Title: Sus scrofa LYAR Ly1 antibody reactive

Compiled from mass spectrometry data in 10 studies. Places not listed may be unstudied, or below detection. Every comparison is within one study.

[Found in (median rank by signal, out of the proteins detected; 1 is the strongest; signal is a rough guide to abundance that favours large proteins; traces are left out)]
pancreatic ductal organoids [#1200 of 8300 (1 study)]
granulosa cells [#1700 of 4300 (1 study)]
duodenum [#1700 of 3500 (1 study)]
IPEC-J2 cells [#1300 of 2000 (1 study)]
IPEC-J2 cells (Sus scrofa with Salmonella enterica) [#1300 of 2100 (1 study)]
peripheral blood mononuclear cells [#1800 of 2800 (1 study)]
stomach pylorus [#1900 of 3000 (1 study)]
endometrium [#2500 of 5100 (1 study)]
anterior pituitary cells [#3000 of 6400 (1 study)]
jejunum [#2200 of 3500 (1 study)]
ileum [#2200 of 3300 (1 study)]
pancreas [#3000 of 6000 (1 study)]
liver [#3400 of 5600 (1 study)]
lung [#3800 of 6100 (1 study)]